## VIT_03s0038g01380 – EF-hand domain-containing protein in Vitis vinifera

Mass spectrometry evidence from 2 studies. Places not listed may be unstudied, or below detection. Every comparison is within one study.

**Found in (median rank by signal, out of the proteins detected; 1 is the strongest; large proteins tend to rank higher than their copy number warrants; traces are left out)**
  berry skin (Vitis vinifera with Vitis labrusca)  #240 of 820 (1 study)
  berry skin (Vitis vinifera with Vitis berlandieri with Vitis riparia)  #290 of 1000 (1 study)
  berry skin  #300 of 1000 (1 study)
  leaf  #600 of 2900 (1 study)
  leaf (Vitis vinifera with Grapevine red blotch virus)  #650 of 3000 (1 study)
  leaf petiole  #1300 of 3900 (1 study)
  leaf petiole (Vitis vinifera with Grapevine red blotch virus)  #1400 of 4000 (1 study)
  young leaf  #1200 of 2400 (1 study)
  young leaf (Vitis vinifera with Grapevine red blotch virus)  #1400 of 2400 (1 study)